acdh-13 (Acyl CoA DeHydrogenase) in Caenorhabditis elegans [H2KYN3]

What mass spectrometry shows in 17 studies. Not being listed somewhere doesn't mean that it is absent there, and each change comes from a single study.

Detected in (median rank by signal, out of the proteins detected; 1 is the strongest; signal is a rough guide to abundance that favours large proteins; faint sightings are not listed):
• young adult [no. 1500 of 5200 (2 studies, 950 to 2100)]
• whole animal [no. 2100 of 5000 (3 studies, 980 to 2200)]
• gonad [no. 1500 of 2500 (1 study)]
• whole organism [no. 2000 of 4500 (5 studies, 840 to 2500)]
• larva [no. 2000 of 3300 (1 study)]
• whole body [no. 2700 of 5100 (4 studies, 2400 to 3100)]

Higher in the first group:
• whole adult C. elegans worms; day 5 vs day 1 of adulthood, wild type: 4.1x (n=4)

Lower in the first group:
• insoluble protein aggregates from Caenorhabditis elegans; day 6 vs day 0, wild type: 1.6x (n=3)
• whole adult Caenorhabditis elegans worms fed E. coli HT115; adult day 12 vs adult day 2, both control RNAi: 1.7x (n=5)

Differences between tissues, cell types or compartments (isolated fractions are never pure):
• Caenorhabditis elegans; gonad vs intestine, single-worm tissue: 2.7x higher (n=6)
• Caenorhabditis elegans; gonad vs intestine: 4.9x higher (n=3)